**TCA cycle organic acids in spent culture medium of human LNCaP prostate cancer cells**

LNCaP is an androgen-sensitive human prostate cancer cell line. The cells were serum-starved and grown with 2 mM uniformly 13C-labelled glutamine. They received ethanol vehicle, the control for the synthetic androgen R1881, and their medium was collected after 24 and 72 hours. A targeted GC-MS panel then measured lactate, glutamate and TCA cycle acids in the medium.

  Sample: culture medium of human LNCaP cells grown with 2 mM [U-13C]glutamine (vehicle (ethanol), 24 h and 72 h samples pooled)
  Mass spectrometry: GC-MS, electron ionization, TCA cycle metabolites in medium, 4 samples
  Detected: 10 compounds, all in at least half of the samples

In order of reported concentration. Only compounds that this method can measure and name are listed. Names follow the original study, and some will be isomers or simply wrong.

  Lactic acid
  Citric acid
  Glutamic acid
  Succinic acid
  Oxaloacetic acid
  Malic acid
  2-Oxoglutaric acid
  cis-Aconitic acid
  Fumaric acid
  Isocitric acid